## Interactors of truncating BRCA1 5382insC versus wild-type BRCA1 in etoposide-treated human MDA-MB-231 cells

FLAG-tagged BRCA1 carrying the 5382insC frameshift or wild-type BRCA1 was expressed in the MDA-MB-231 breast cancer cell line, and each was pulled down with anti-FLAG beads after the cells were treated with etoposide. Etoposide is a topoisomerase II poison that causes DNA double-strand breaks. The 5382insC frameshift truncates BRCA1 within its C-terminal BRCT domains, which bind phosphorylated partners such as the Abraxas subunit of the BRCA1-A complex.

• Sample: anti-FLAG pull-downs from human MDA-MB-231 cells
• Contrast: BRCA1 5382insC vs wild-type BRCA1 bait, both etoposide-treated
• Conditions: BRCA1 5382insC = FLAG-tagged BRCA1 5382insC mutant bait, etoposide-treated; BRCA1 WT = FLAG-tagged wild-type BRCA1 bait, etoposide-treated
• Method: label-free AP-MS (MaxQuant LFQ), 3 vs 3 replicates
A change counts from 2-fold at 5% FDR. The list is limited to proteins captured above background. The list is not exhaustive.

Of 1233 proteins tested, none was higher and 6 lower in “BRCA1 5382insC” than in “BRCA1 WT”.

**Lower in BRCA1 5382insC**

| gene | name | fold change | same direction in |
| --- | --- | --- | --- |
| BARD1 | BRCA1-associated RING domain protein 1 | 12-fold | 3/3 |
| MLH1 | DNA mismatch repair protein Mlh1 | 4.9-fold | 3/3 |

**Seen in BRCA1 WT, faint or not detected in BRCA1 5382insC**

| gene | description | replicates detected |
| --- | --- | --- |
| BABAM2 | BRISC and BRCA1-A complex member 2 | 3/3 |
| UIMC1 | BRCA1-A complex subunit RAP80 | 3/3 |
| BRCC3 | Lys-63-specific deubiquitinase BRCC36 | 3/3 |
| ABRAXAS1 | BRCA1-A complex subunit Abraxas 1 | 3/3 |

All four BRCA1-A subunits (RAP80, Abraxas, BRCC36 and BRE/BABAM2) were not detected in the mutant pull-downs, as expected when the BRCT domains are lost. BARD1 was about 12-fold lower and MLH1 about 5-fold lower. Differences in how much bait was expressed or recovered could add to these drops.